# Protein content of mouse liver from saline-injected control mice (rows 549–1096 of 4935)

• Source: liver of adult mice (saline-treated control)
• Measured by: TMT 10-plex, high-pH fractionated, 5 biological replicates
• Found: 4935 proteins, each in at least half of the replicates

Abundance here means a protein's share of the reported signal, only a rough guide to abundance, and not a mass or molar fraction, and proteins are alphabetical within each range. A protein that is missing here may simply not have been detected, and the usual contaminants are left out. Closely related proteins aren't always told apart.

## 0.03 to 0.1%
• Aadat, Kynurenine/alpha-aminoadipate aminotransferase, mitochondrial
• Acacb, Acetyl-CoA carboxylase 2
• Acad8, Isobutyryl-CoA dehydrogenase, mitochondrial
• Actn1, Alpha-actinin-1
• Actr3, Actin-related protein 3
• Afg3l2, Mitochondrial inner membrane m-AAA protease component AFG3L2
• Alad, Delta-aminolevulinic acid dehydratase
• Aldoa, Fructose-bisphosphate aldolase A
• Angptl6, Angiopoietin-related protein 6
• Anxa4, Annexin A4
• Arhgdia, Rho GDP-dissociation inhibitor 1
• Arpc2, Actin-related protein 2/3 complex subunit 2
• Atl3, Atlastin-3
• Atp11c, Phospholipid-transporting ATPase 11C
• Bckdha, 2-oxoisovalerate dehydrogenase subunit alpha, mitochondrial
• C4b, Complement C4-B
• Cap1, Adenylyl cyclase-associated protein 1
• Cbs, Cystathionine beta-synthase
• Ces1c, Carboxylesterase 1C
• Ces2a, Pyrethroid hydrolase Ces2a
• Clybl, Citramalyl-CoA lyase, mitochondrial
• Cmpk1, UMP-CMP kinase
• Cndp2, Cytosolic non-specific dipeptidase
• Comt, Catechol O-methyltransferase
• Coq8a, Atypical kinase COQ8A, mitochondrial
• Cox4i1, Cytochrome c oxidase subunit 4 isoform 1, mitochondrial
• Ctnnd1, Catenin delta-1
• Cttn, Src substrate cortactin
• Cyb5a, Cytochrome b5
• Cyb5b, Cytochrome b5 type B
• Cyp4a14, Cytochrome P450 4A14
• Decr2, Peroxisomal 2,4-dienoyl-CoA reductase [(3E)-enoyl-CoA-producing]
• Ech1, Delta(3,5)-Delta(2,4)-dienoyl-CoA isomerase, mitochondrial
• Echdc1, Ethylmalonyl-CoA decarboxylase
• Echdc3, Enoyl-CoA hydratase domain-containing protein 3, mitochondrial
• Eci2, Enoyl-CoA delta isomerase 2
• Eef1b, Elongation factor 1-beta
• Eef1d, Elongation factor 1-delta
• Eif3c, Eukaryotic translation initiation factor 3 subunit C
• Eif4b, Eukaryotic translation initiation factor 4B
• Eppk1, Epiplakin
• Fgb, Fibrinogen beta chain
• Fggy, FGGY carbohydrate kinase domain-containing protein
• Ftl1, Ferritin light chain 1
• Gc, Vitamin D-binding protein
• Gclc, Glutamate--cysteine ligase catalytic subunit
• Gls2, Glutaminase liver isoform, mitochondrial
• Gphn, Gephyrin
• Hdgf, Hepatoma-derived growth factor
• Hibadh, 3-hydroxyisobutyrate dehydrogenase, mitochondrial
• Hnrnpc, Heterogeneous nuclear ribonucleoproteins C1/C2
• Hoga1, 4-hydroxy-2-oxoglutarate aldolase, mitochondrial
• Iars1, Isoleucine--tRNA ligase, cytoplasmic
• Ide, Insulin-degrading enzyme
• Jup, Junction plakoglobin
• Kars1, Lysine--tRNA ligase
• Keg1, Glycine N-acyltransferase-like protein Keg1
• Khsrp, Far upstream element-binding protein 2
• Kng1, Kininogen-1
• Lcp1, Plastin-2
• Ldhd, Probable D-lactate dehydrogenase, mitochondrial
• Mccc1, Methylcrotonoyl-CoA carboxylase subunit alpha, mitochondrial
• Mccc2, Methylcrotonoyl-CoA carboxylase beta chain, mitochondrial
• Mettl26, Methyltransferase-like 26
• Msn, Moesin
• Mtx2, Metaxin-2
• Nampt, Nicotinamide phosphoribosyltransferase
• Ndufa10, NADH dehydrogenase [ubiquinone] 1 alpha subcomplex subunit 10, mitochondrial
• Ndufv1, NADH dehydrogenase [ubiquinone] flavoprotein 1, mitochondrial
• Npm1, Nucleophosmin
• Pdha1, Pyruvate dehydrogenase E1 component subunit alpha, somatic form, mitochondrial
• Pdia6, Protein disulfide-isomerase A6
• Pecr, Peroxisomal trans-2-enoyl-CoA reductase
• Pitrm1, Presequence protease, mitochondrial
• Plg, Plasminogen
• Pnpo, Pyridoxine-5'-phosphate oxidase
• Ppid, Peptidyl-prolyl cis-trans isomerase D
• Prdx3, Thioredoxin-dependent peroxide reductase, mitochondrial
• Prdx5, Peroxiredoxin-5, mitochondrial
• Prep, Prolyl endopeptidase
• Prps1, Ribose-phosphate pyrophosphokinase 1
• Psma2, Proteasome subunit alpha type-2
• Psma4, Proteasome subunit alpha type-4
• Psma6, Proteasome subunit alpha type-6
• Psmc3, 26S proteasome regulatory subunit 6A
• Psmc4, 26S proteasome regulatory subunit 6B
• Psmc5, 26S proteasome regulatory subunit 8
• Pura, Transcriptional activator protein Pur-alpha
• Rab11b/Rab11a, Ras-related protein Rab-11B
• Ran, GTP-binding nuclear protein Ran
• Rmdn3, Regulator of microtubule dynamics protein 3
• Rpl10/Rpl10l, Large ribosomal subunit protein uL16
• Rpl13, Large ribosomal subunit protein eL13
• Rpl9, Large ribosomal subunit protein uL6
• Rplp2, Large ribosomal subunit protein P2
• Rps16, Small ribosomal subunit protein uS9
• Rps24, Small ribosomal subunit protein eS24
• Rtcb, RNA-splicing ligase RtcB homolog
• Sacm1l, Phosphatidylinositol-3-phosphatase SAC1
• Sar1b, Small COPII coat GTPase SAR1B
• Scpep1, Retinoid-inducible serine carboxypeptidase
• Serpinc1, Antithrombin-III
• Sfpq, Splicing factor, proline- and glutamine-rich
• Slc25a10, Mitochondrial dicarboxylate carrier
• Slc25a20, Mitochondrial carnitine/acylcarnitine carrier protein
• Stt3a, Dolichyl-diphosphooligosaccharide--protein glycosyltransferase subunit STT3A
• Suox, Sulfite oxidase, mitochondrial
• Syncrip, Heterogeneous nuclear ribonucleoprotein Q
• Tcp1, T-complex protein 1 subunit alpha
• Timm44, Mitochondrial import inner membrane translocase subunit TIM44
• Tpr, Nucleoprotein TPR
• Ttc38, Tetratricopeptide repeat protein 38
• Txndc5, Thioredoxin domain-containing protein 5
• Ugt3a2, UDP-glucuronosyltransferase 3A2
• Urah, 5-hydroxyisourate hydrolase
• Usp5, Ubiquitin carboxyl-terminal hydrolase 5
• Vapa, Vesicle-associated membrane protein-associated protein A
• Xylb, Xylulose kinase
• Yars1, Tyrosine--tRNA ligase, cytoplasmic

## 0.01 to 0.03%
• A1cf, APOBEC1 complementation factor
• Aacs, Acetoacetyl-CoA synthetase
• Abca6, ATP-binding cassette sub-family A member 6
• Abcb4, Phosphatidylcholine translocator ABCB4
• Abcc2, ATP-binding cassette sub-family C member 2
• Abce1, ATP-binding cassette sub-family E member 1
• Acad9, Complex I assembly factor ACAD9, mitochondrial
• Acadsb, Short/branched chain specific acyl-CoA dehydrogenase, mitochondrial
• Acbd5, Acyl-CoA-binding domain-containing protein 5
• Acin1, Apoptotic chromatin condensation inducer in the nucleus
• Acot12, Acetyl-coenzyme A thioesterase
• Acsf3, Malonate--CoA ligase ACSF3, mitochondrial
• Acsm3, Acyl-coenzyme A synthetase ACSM3, mitochondrial
• Acsm5, Acyl-coenzyme A synthetase ACSM5, mitochondrial
• Acss3, Acyl-CoA synthetase short-chain family member 3, mitochondrial
• Actr2, Actin-related protein 2
• Acy1, Aminoacylase-1
• Acy3, N-acyl-aromatic-L-amino acid amidohydrolase (carboxylate-forming)
• Adhfe1, Hydroxyacid-oxoacid transhydrogenase, mitochondrial
• Afdn, Afadin
• Afmid, Kynurenine formamidase
• Agmat, Guanidino acid hydrolase, mitochondrial
• Ahsa1, Activator of 90 kDa heat shock protein ATPase homolog 1
• Ahsg, Alpha-2-HS-glycoprotein
• Aldh16a1, Aldehyde dehydrogenase family 16 member A1
• Anpep, Aminopeptidase N
• Anxa11, Annexin A11
• Anxa2, Annexin A2
• Anxa7, Annexin A7
• Ap2b1, AP-2 complex subunit beta
• Ap3b1, AP-3 complex subunit beta-1
• Apeh, Acylamino-acid-releasing enzyme
• Arf1/Arf3, ADP-ribosylation factor 1
• Arfgap2, ADP-ribosylation factor GTPase-activating protein 2
• Arpc1b, Actin-related protein 2/3 complex subunit 1B
• Arpc3, Actin-related protein 2/3 complex subunit 3
• Arpc4, Actin-related protein 2/3 complex subunit 4
• As3mt, Arsenite methyltransferase
• Asgr1, Asialoglycoprotein receptor 1
• Atic, Bifunctional purine biosynthesis protein ATIC
• Atox1, Copper transport protein ATOX1
• Atp1b1, Sodium/potassium-transporting ATPase subunit beta-1
• Atp5mj, ATP synthase F(0) complex subunit j, mitochondrial
• Atp6v1a, V-type proton ATPase catalytic subunit A
• Atp6v1e1, V-type proton ATPase subunit E 1
• B2m, Beta-2-microglobulin
• Baat, Bile acid-CoA:amino acid N-acyltransferase
• Bbox1, Gamma-butyrobetaine dioxygenase
• Bche, Cholinesterase
• Bckdhb, 2-oxoisovalerate dehydrogenase subunit beta, mitochondrial
• Blmh, Bleomycin hydrolase
• Blvra, Biliverdin reductase A
• Blvrb, Flavin reductase (NADPH)
• Bpnt1, 3'(2'),5'-bisphosphate nucleotidase 1
• Btf3, Transcription factor BTF3
• Calu, Calumenin
• Caprin1, Caprin-1
• Cars1, Cysteine--tRNA ligase, cytoplasmic
• Ccdc47, PAT complex subunit CCDC47
• Cdc37, Hsp90 co-chaperone Cdc37
• Cdo1, Cysteine dioxygenase type 1
• Cers2, Ceramide synthase 2
• Cgn, Cingulin
• Chchd3, MICOS complex subunit Mic19
• Clic4, Chloride intracellular channel protein 4
• Clint1, Clathrin interactor 1
• Clpx, ATP-dependent clpX-like chaperone, mitochondrial
• Clta, Clathrin light chain A
• Cnpy2, Protein canopy homolog 2
• Cobll1, Cordon-bleu protein-like 1
• Col1a2, Collagen alpha-2(I) chain
• Copg1, Coatomer subunit gamma-1
• Coq9, Ubiquinone biosynthesis protein COQ9, mitochondrial
• Cotl1, Coactosin-like protein
• Cox6b1, Cytochrome c oxidase subunit 6B1
• Cox7b, Cytochrome c oxidase subunit 7B, mitochondrial
• Cp, Ceruloplasmin
• Cpne3, Copine-3
• Cpox, Oxygen-dependent coproporphyrinogen-III oxidase, mitochondrial
• Crat, Carnitine O-acetyltransferase
• Crip2, Cysteine-rich protein 2
• Csde1, Cold shock domain-containing protein E1
• Cse1l, Exportin-2
• Ctsb, Cathepsin B
• Ctsd, Cathepsin D
• Ctsh, Pro-cathepsin H
• Ctsz, Cathepsin Z
• Cyc1, Cytochrome c1, heme protein, mitochondrial
• Cyp17a1, Steroid 17-alpha-hydroxylase/17,20 lyase
• Cyp2j5, Cytochrome P450 2J5
• Cyp3a41a, Cytochrome P450 3A41
• Cyp4f14, Leukotriene-B4 omega-hydroxylase 3
• Cyp51a1, Lanosterol 14-alpha demethylase
• Cyp8b1, 7-alpha-hydroxycholest-4-en-3-one 12-alpha-hydroxylase
• Dctn1, Dynactin subunit 1
• Ddc, Aromatic-L-amino-acid decarboxylase
• Ddi2, Protein DDI1 homolog 2
• Ddx39b, Spliceosome RNA helicase Ddx39b
• Dglucy, D-glutamate cyclase, mitochondrial
• Dhcr24, Delta(24)-sterol reductase
• Dhfr, Dihydrofolate reductase
• Dhtkd1, 2-oxoadipate dehydrogenase complex component E1
• Dhx9, ATP-dependent RNA helicase A
• Diaph1, Protein diaphanous homolog 1
• Dnaja1, DnaJ homolog subfamily A member 1
• Dnaja2, DnaJ homolog subfamily A member 2
• Dnajc11, DnaJ homolog subfamily C member 11
• Dnajc3, DnaJ homolog subfamily C member 3
• Dnm1l, Dynamin-1-like protein
• Dnm2, Dynamin-2
• Dnpep, Aspartyl aminopeptidase
• Dpysl2, Dihydropyrimidinase-related protein 2
• Dstn, Destrin
• Eftud2, 116 kDa U5 small nuclear ribonucleoprotein component
• Egfr, Epidermal growth factor receptor
• Ehd3, EH domain-containing protein 3
• Eif2s1, Eukaryotic translation initiation factor 2 subunit 1
• Eif2s2, Eukaryotic translation initiation factor 2 subunit 2
• Eif2s3x/Eif2s3y, Eukaryotic translation initiation factor 2 subunit 3, X-linked
• Eif3b, Eukaryotic translation initiation factor 3 subunit B
• Eif3d, Eukaryotic translation initiation factor 3 subunit D
• Eif3e, Eukaryotic translation initiation factor 3 subunit E
• Eif3h, Eukaryotic translation initiation factor 3 subunit H
• Eif3j1/Eif3j2, Eukaryotic translation initiation factor 3 subunit J-A
• Eif3l, Eukaryotic translation initiation factor 3 subunit L
• Eif4a2, Eukaryotic initiation factor 4A-II
• Eif4h, Eukaryotic translation initiation factor 4H
• Eif5, Eukaryotic translation initiation factor 5
• Eif5b, Eukaryotic translation initiation factor 5B
• Elob, Elongin-B
• Emc1, ER membrane protein complex subunit 1
• Enpep, Glutamyl aminopeptidase
• Entpd5, Ectonucleoside triphosphate diphosphohydrolase 5
• Erap1, Endoplasmic reticulum aminopeptidase 1
• Etf1, Eukaryotic peptide chain release factor subunit 1
• Ethe1, Persulfide dioxygenase ETHE1, mitochondrial
• Faah, Fatty-acid amide hydrolase 1
• Fabp4, Fatty acid-binding protein, adipocyte
• Fabp5, Fatty acid-binding protein 5
• Fahd1, Oxaloacetate tautomerase FAHD1, mitochondrial
• FAM120A, Constitutive coactivator of PPAR-gamma-like protein 1
• Fam162a, Protein FAM162A
• Farsa, Phenylalanine--tRNA ligase alpha subunit
• Farsb, Phenylalanine--tRNA ligase beta subunit
• Fdx1, Adrenodoxin, mitochondrial
• Fech, Ferrochelatase, mitochondrial
• Fermt2, Fermitin family homolog 2
• Fgg, Fibrinogen gamma chain
• Flna, Filamin-A
• G3bp1, Ras GTPase-activating protein-binding protein 1
• G3bp2, Ras GTPase-activating protein-binding protein 2
• Galm, Galactose mutarotase
• Gars1, Glycine--tRNA ligase
• Gart, Trifunctional purine biosynthetic protein adenosine-3
• Gcat, 2-amino-3-ketobutyrate coenzyme A ligase, mitochondrial
• Gck, Hexokinase-4
• Gckr, Glucokinase regulatory protein
• Gda, Guanine deaminase
• Gfm1, Elongation factor G, mitochondrial
• Glyctk, Glycerate kinase
• Gmps, GMP synthase [glutamine-hydrolyzing]
• Gnb2, Guanine nucleotide-binding protein G(I)/G(S)/G(T) subunit beta-2
• Gne, Bifunctional UDP-N-acetylglucosamine 2-epimerase/N-acetylmannosamine kinase
• Gpt2, Alanine aminotransferase 2
• Grpel1, GrpE protein homolog 1, mitochondrial
• Gsn, Gelsolin
• Gspt1, Eukaryotic peptide chain release factor GTP-binding subunit ERF3A
• Gsta1, Glutathione S-transferase A1
• Gstm6, Glutathione S-transferase Mu 6
• Gstm7, Glutathione S-transferase Mu 7
• H2-D1, H-2 class I histocompatibility antigen, D-B alpha chain
• H2-K1, H-2 class I histocompatibility antigen, K-B alpha chain
• H6pd, GDH/6PGL endoplasmic bifunctional protein
• Hagh, Hydroxyacylglutathione hydrolase, mitochondrial
• Hint2, Adenosine 5'-monophosphoramidase HINT2
• Hmgb1, High mobility group protein B1
• Hmgcs1, Hydroxymethylglutaryl-CoA synthase, cytoplasmic
• Hnrnpab, Heterogeneous nuclear ribonucleoprotein A/B
• Hnrnpd, Heterogeneous nuclear ribonucleoprotein D0
• Hnrnpf, Heterogeneous nuclear ribonucleoprotein F
• Hnrnpl, Heterogeneous nuclear ribonucleoprotein L
• Hnrnpul2, Heterogeneous nuclear ribonucleoprotein U-like protein 2
• Hp, Haptoglobin
• Hprt1, Hypoxanthine-guanine phosphoribosyltransferase
• Hpx, Hemopexin
• Hsd17b12, Very-long-chain 3-oxoacyl-CoA reductase
• Hsd17b13, 17-beta-hydroxysteroid dehydrogenase 13
• Hsd17b2, Estradiol 17-beta-dehydrogenase 2
• Hsd17b6, 17-beta-hydroxysteroid dehydrogenase type 6
• Hsd3b3/Hsd3b6, 3 beta-hydroxysteroid dehydrogenase/Delta 5-->4-isomerase type 3
• Hspa4l, Heat shock 70 kDa protein 4L
• Hspb1, Heat shock protein beta-1
• Hspg2, Basement membrane-specific heparan sulfate proteoglycan core protein
• Hsph1, Heat shock protein 105 kDa
• Htatip2, Protein HTATIP2
• Hykk, Hydroxylysine kinase
• Iah1, Isoamyl acetate-hydrolyzing esterase 1 homolog
• Iars2, Isoleucine--tRNA ligase, mitochondrial
• Idh3a, Isocitrate dehydrogenase [NAD] subunit alpha, mitochondrial
• Idi1, Isopentenyl-diphosphate Delta-isomerase 1
• Ido2, Indoleamine 2,3-dioxygenase 2
• Iqgap1, Ras GTPase-activating-like protein IQGAP1
• Isoc1, Isochorismatase domain-containing protein 1
• Isoc2a, Isochorismatase domain-containing protein 2A
• Itih2, Inter-alpha-trypsin inhibitor heavy chain H2
• Itih4, Inter alpha-trypsin inhibitor, heavy chain 4
• Kpnb1, Importin subunit beta-1
• Kyat1, Kynurenine--oxoglutarate transaminase 1
• Lactb, Serine beta-lactamase-like protein LACTB, mitochondrial
• Lamp2, Lysosome-associated membrane glycoprotein 2
• Lars1, Leucine--tRNA ligase, cytoplasmic
• Lipa, Lysosomal acid lipase/cholesteryl ester hydrolase
• Lman2, Vesicular integral-membrane protein VIP36
• Lmnb2, Lamin-B2
• Lonp2, Lon protease homolog 2, peroxisomal
• Lrpap1, Alpha-2-macroglobulin receptor-associated protein
• Lrrc59, Leucine-rich repeat-containing protein 59
• Lypla1, Acyl-protein thioesterase 1
• Macf1, Microtubule-actin cross-linking factor 1, isoforms 1/2/3/4
• Macroh2a1, Core histone macro-H2A.1
• Man2a1, Alpha-mannosidase 2
• Man2b1, Lysosomal alpha-mannosidase
• Map2k2, Dual specificity mitogen-activated protein kinase kinase 2
• Map4, Microtubule-associated protein 4
• Mars1, Methionine--tRNA ligase, cytoplasmic
• Mecr, Enoyl-[acyl-carrier-protein] reductase, mitochondrial
• Mesd, LRP chaperone MESD
• Mia2, Melanoma inhibitory activity protein 2
• Mif, Macrophage migration inhibitory factor
• Mlec, Malectin
• Mlycd, Malonyl-CoA decarboxylase, mitochondrial
• Mpc1, Mitochondrial pyruvate carrier 1
• Mpc2, Mitochondrial pyruvate carrier 2
• Mrc1, Macrophage mannose receptor 1
• Msra, Mitochondrial peptide methionine sulfoxide reductase
• Mtarc1, Mitochondrial amidoxime-reducing component 1
• Mtatp8, ATP synthase F(0) complex subunit 8
• Mtdh, Protein LYRIC
• Mug2, Murinoglobulin-2
• Myh10, Myosin-10
• Myl11, Myosin regulatory light chain 11
• Myl12b, Myosin regulatory light chain 12B
• Myl6, Myosin light polypeptide 6
• Myo18a, Unconventional myosin-XVIIIa
• Myo1c, Unconventional myosin-Ic
• Naa15, N-alpha-acetyltransferase 15, NatA auxiliary subunit
• Nadk2, NAD kinase 2, mitochondrial
• Naprt, Nicotinate phosphoribosyltransferase
• Nat8f2, N-acetyltransferase family 8 member 2
• Ndufa12, NADH dehydrogenase [ubiquinone] 1 alpha subcomplex subunit 12
• Ndufa13, NADH dehydrogenase [ubiquinone] 1 alpha subcomplex subunit 13
• Ndufa7, NADH dehydrogenase [ubiquinone] 1 alpha subcomplex subunit 7
• Ndufa8, NADH dehydrogenase [ubiquinone] 1 alpha subcomplex subunit 8
• Ndufs2, NADH dehydrogenase [ubiquinone] iron-sulfur protein 2, mitochondrial
• Ndufs3, NADH dehydrogenase [ubiquinone] iron-sulfur protein 3, mitochondrial
• Ndufs4, NADH dehydrogenase [ubiquinone] iron-sulfur protein 4, mitochondrial
• Ndufs6, NADH dehydrogenase [ubiquinone] iron-sulfur protein 6, mitochondrial
• Ndufs7, NADH dehydrogenase [ubiquinone] iron-sulfur protein 7, mitochondrial
• Ndufv2, NADH dehydrogenase [ubiquinone] flavoprotein 2, mitochondrial
• Ndufv3, NADH dehydrogenase [ubiquinone] flavoprotein 3, mitochondrial
• Nipsnap3b, Protein NipSnap homolog 3B
• Nit1, Deaminated glutathione amidase
• Nme1, Nucleoside diphosphate kinase A
• Nomo1, BOS complex subunit NOMO1
• Nono, Non-POU domain-containing octamer-binding protein
• Npepps, Puromycin-sensitive aminopeptidase
• Nploc4, Nuclear protein localization protein 4 homolog
• Nsdhl, Sterol-4-alpha-carboxylate 3-dehydrogenase, decarboxylating
• Nsfl1c, NSFL1 cofactor p47
• Nucb1, Nucleobindin-1
• Nudc, Nuclear migration protein nudC
• Nudt12, NAD-capped RNA hydrolase NUDT12
• Nudt7, Peroxisomal coenzyme A diphosphatase NUDT7
• Ola1, Obg-like ATPase 1
• Pacsin2, Protein kinase C and casein kinase substrate in neurons protein 2
• Paics, Bifunctional phosphoribosylaminoimidazole carboxylase/phosphoribosylaminoimidazole succinocarboxamide synthetase
• Pals2, Protein PALS2
• Pdia5, Protein disulfide-isomerase A5
• Pdlim1, PDZ and LIM domain protein 1
• Pdlim5, PDZ and LIM domain protein 5
• Pdxk, Pyridoxal kinase
• Picalm, Phosphatidylinositol-binding clathrin assembly protein
• Pitpnb, Phosphatidylinositol transfer protein beta isoform
• Pkm, Pyruvate kinase PKM
• Plin2, Perilipin-2
• Plpbp, Pyridoxal phosphate homeostasis protein
• Pm20d1, N-fatty-acyl-amino acid synthase/hydrolase PM20D1
• Pmm2, Phosphomannomutase 2
• Pmpca, Mitochondrial-processing peptidase subunit alpha
• Ppif, Peptidyl-prolyl cis-trans isomerase F, mitochondrial
• Ppp2r1a, Serine/threonine-protein phosphatase 2A 65 kDa regulatory subunit A alpha isoform
• Prdx4, Peroxiredoxin-4
• Prkar2a, cAMP-dependent protein kinase type II-alpha regulatory subunit
• Prpf8, Pre-mRNA-processing-splicing factor 8
• Psma5, Proteasome subunit alpha type-5
• Psmb1, Proteasome subunit beta type-1
• Psmb4, Proteasome subunit beta type-4
• Psmb5, Proteasome subunit beta type-5
• Psmb6, Proteasome subunit beta type-6
• Psmb7, Proteasome subunit beta type-7
• Psmc1, 26S proteasome regulatory subunit 4
• Psmc6, 26S proteasome regulatory subunit 10B
• Psmd13, 26S proteasome non-ATPase regulatory subunit 13
• Psmd4, 26S proteasome non-ATPase regulatory subunit 4
• Psme2, Proteasome activator complex subunit 2
• Ptbp1, Polypyrimidine tract-binding protein 1
• Pter, N-acetyltaurine hydrolase
• Ptges3, Prostaglandin E synthase 3
• Ptgr3, Prostaglandin reductase-3
• Pvalb, Parvalbumin alpha
• Qars1, Glutamine--tRNA ligase
• Qprt, Nicotinate-nucleotide pyrophosphorylase [carboxylating]
• Rab10, Ras-related protein Rab-10
• Rab14, Ras-related protein Rab-14
• Rab18, Ras-related protein Rab-18
• Rab2a/Rab2b, Ras-related protein Rab-2A
• Rab7a, Ras-related protein Rab-7a
• Rad23b, UV excision repair protein RAD23 homolog B
• Ranbp2, E3 SUMO-protein ligase RanBP2
• Rap1b, Ras-related protein Rap-1b
• Rbbp4, Histone-binding protein RBBP4
• Rbmxl1, RNA binding motif protein, X-linked-like-1
• Rdh11, Retinol dehydrogenase 11
• Reep6, Receptor expression-enhancing protein 6
• Retsat, All-trans-retinol 13,14-reductase
• Rigi, Antiviral innate immune response receptor RIG-I
• Rmdn1, Regulator of microtubule dynamics protein 1
• Rmdn2, Regulator of microtubule dynamics protein 2
• Rnf213, E3 ubiquitin-protein ligase RNF213
• Rnh1, Ribonuclease inhibitor
• Rnpep, Aminopeptidase B
• Rpl11, Large ribosomal subunit protein uL5
• Rpl12, Large ribosomal subunit protein uL11
• Rpl17, Large ribosomal subunit protein uL22
• Rpl18a, Large ribosomal subunit protein eL20
• Rpl19, Large ribosomal subunit protein eL19
• Rpl27a, Large ribosomal subunit protein uL15
• Rpl29, Large ribosomal subunit protein eL29
• Rpl30, Large ribosomal subunit protein eL30
• Rpl34, Large ribosomal subunit protein eL34
• Rpl35, Large ribosomal subunit protein uL29
• Rpl36a, Large ribosomal subunit protein eL42
• Rpl37a, Large ribosomal subunit protein eL43
• Rps12, Small ribosomal subunit protein eS12
• Rps14, Small ribosomal subunit protein uS11
• Rps15a, Small ribosomal subunit protein uS8
• Rps23, Small ribosomal subunit protein uS12
• Rps25, Small ribosomal subunit protein eS25
• Rps26, Small ribosomal subunit protein eS26
• Rps5, Small ribosomal subunit protein uS7
• Samhd1, Deoxynucleoside triphosphate triphosphohydrolase SAMHD1
• Samm50, Sorting and assembly machinery component 50 homolog
• Sars1, Serine--tRNA ligase, cytoplasmic
• Sec22b, Vesicle-trafficking protein SEC22b
• Sec24a, Protein transport protein Sec24A
• Sec63, Translocation protein SEC63 homolog
• Septin9, Septin-9
• Serpina1a/Serpina1c, Alpha-1-antitrypsin 1-1
• Serpinb1a, Leukocyte elastase inhibitor A
• Serpinb6, Serpin B6
• Set, Protein SET
• Sf3b1, Splicing factor 3B subunit 1
• Sfxn1, Sideroflexin-1
• Sgpl1, Sphingosine-1-phosphate lyase 1
• Shpk, Sedoheptulokinase
• Skp1, S-phase kinase-associated protein 1
• Slc25a11, Mitochondrial 2-oxoglutarate/malate carrier protein
• Slc25a22, Mitochondrial glutamate carrier 1
• Slco1b2, Solute carrier organic anion transporter family member 1B2
• Snrnp200, U5 small nuclear ribonucleoprotein 200 kDa helicase
• Snrnp70, U1 small nuclear ribonucleoprotein 70 kDa
• Snrpd2, Small nuclear ribonucleoprotein Sm D2
• Snx2, Sorting nexin-2
• Sorbs2, Sorbin and SH3 domain-containing protein 2
• Srp54, Signal recognition particle subunit SRP54
• Srp68, Signal recognition particle subunit SRP68
• Srpra, Signal recognition particle receptor subunit alpha
• Srsf1, Serine/arginine-rich splicing factor 1
• Srsf2, Serine/arginine-rich splicing factor 2
• Srsf5, Serine/arginine-rich splicing factor 5
• Ssb, Lupus La protein homolog
• Stat1, Signal transducer and activator of transcription 1
• Stat3, Signal transducer and activator of transcription 3
• Strap, Serine-threonine kinase receptor-associated protein
• Sult2a1, Sulfotransferase 2A1
• Sult3a1, Amine sulfotransferase
• Sumo2, Small ubiquitin-related modifier 2
• Tagln2, Transgelin-2
• Tbca, Tubulin-specific chaperone A
• Tdo2, Tryptophan 2,3-dioxygenase
• Tfam, Transcription factor A, mitochondrial
• Thrap3, Thyroid hormone receptor-associated protein 3
• Tjp1, Tight junction protein 1
• Tmed10, Transmembrane emp24 domain-containing protein 10
• Tmed2, Transmembrane emp24 domain-containing protein 2
• Tmem205, Transmembrane protein 205
• Tmem30a, Cell cycle control protein 50A
• Tmod3, Tropomodulin-3
• Top2b, DNA topoisomerase 2-beta
• Tpm3, Tropomyosin alpha-3 chain
• Tpmt, Thiopurine S-methyltransferase
• Tpt1, Translationally-controlled tumor protein
• Ttpa, Alpha-tocopherol transfer protein
• Ttr, Transthyretin
• Txn, Thioredoxin
• Txn2, Thioredoxin, mitochondrial
• Txnl1, Thioredoxin-like protein 1
• Txnrd1, Thioredoxin reductase 1, cytoplasmic
• Ube2n, Ubiquitin-conjugating enzyme E2 N
• Ubr4, E3 ubiquitin-protein ligase UBR4
• Ubxn1, UBX domain-containing protein 1
• Ufl1, E3 UFM1-protein ligase 1
• Ugt1a1, UDP-glucuronosyltransferase 1A1
• Upb1, Beta-ureidopropionase
• Upf1, Regulator of nonsense transcripts 1
• Uqcr10, Cytochrome b-c1 complex subunit 9
• Uqcrq, Cytochrome b-c1 complex subunit 8
• Usp9x, Ubiquitin carboxyl-terminal hydrolase 9X
• Vapb, Vesicle-associated membrane protein-associated protein B
• Vdac2, Non-selective voltage-gated ion channel VDAC2
• Vdac3, Non-selective voltage-gated ion channel VDAC3
• Vps13c, Intermembrane lipid transfer protein VPS13C
• Vps35, Vacuolar protein sorting-associated protein 35
• Vwa5a, von Willebrand factor A domain-containing protein 5A
• Xpo1, Exportin-1
• Ybx1, Y-box-binding protein 1
• Ywhab, 14-3-3 protein beta/alpha
• Ywhag, 14-3-3 protein gamma
• Ywhah, 14-3-3 protein eta